**Tetrahymena thermophila conjugating cells: GFP-Trap pull-downs of EGFP-Melg1 versus EGFP alone**

Melg1 is a meiosis-specific protein with leucine-rich repeats in the ciliate Tetrahymena thermophila. It is needed for the enormous stretching of the germline nucleus in meiotic prophase and for clustering centromeres and telomeres at opposite ends of that nucleus. Mating cells expressing either EGFP-tagged Melg1 or EGFP alone were harvested 3.5 hours after mixing, at maximum nuclear elongation. Tagged proteins and their partners were captured from soluble lysates on GFP-Trap beads and compared.

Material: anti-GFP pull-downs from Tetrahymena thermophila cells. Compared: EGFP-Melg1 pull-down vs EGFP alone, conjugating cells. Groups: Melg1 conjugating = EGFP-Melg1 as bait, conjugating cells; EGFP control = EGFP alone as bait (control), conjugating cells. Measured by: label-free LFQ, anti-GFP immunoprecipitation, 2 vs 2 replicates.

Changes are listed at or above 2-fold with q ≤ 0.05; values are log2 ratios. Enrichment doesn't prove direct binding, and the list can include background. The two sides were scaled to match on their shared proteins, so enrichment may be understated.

Of 1268 proteins compared, 1 was enriched.

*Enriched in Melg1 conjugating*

| symbol | protein | log2 ratio | replicates agreeing |
| --- | --- | --- | --- |
| TTHERM_00657230 | Uncharacterized protein | +3.4 | 2/2 |

TTHERM_00657230 stands out as enriched with the Melg1 bait. It is annotated as uncharacterized but is a homologue of Skp1, a protein that in yeast acts at the inner kinetochore and also as an adaptor in SCF ubiquitin ligases. A co-purifying protein may bind the bait directly or through other proteins.